Microtubule associated protein 1 light chain 3 beta (A0A0D9S219) in Chlorocebus sabaeus

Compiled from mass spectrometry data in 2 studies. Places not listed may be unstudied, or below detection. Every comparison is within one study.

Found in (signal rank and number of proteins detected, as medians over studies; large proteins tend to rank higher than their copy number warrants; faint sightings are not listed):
  COS-7 cells | rank 710 of 7900 (1 study)
  Vero E6 cells | rank 1900 of 4000 (1 study)
  Vero E6 cells (Chlorocebus sabaeus with Severe acute respiratory syndrome coronavirus 2) | rank 2300 of 4300 (1 study)